## Sus scrofa TMEM167A, Protein kish [A0A4X1T6F5]

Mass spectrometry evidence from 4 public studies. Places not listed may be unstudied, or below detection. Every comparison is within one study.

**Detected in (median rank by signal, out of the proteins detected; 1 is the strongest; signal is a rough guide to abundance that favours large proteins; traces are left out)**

pancreas [rank 1600 of 6900 (1 study)]
longissimus dorsi muscle [rank 1400 of 5100 (1 study)]
pancreatic ductal organoids [rank 2200 of 8300 (1 study)]
lung [rank 2100 of 6100 (1 study)]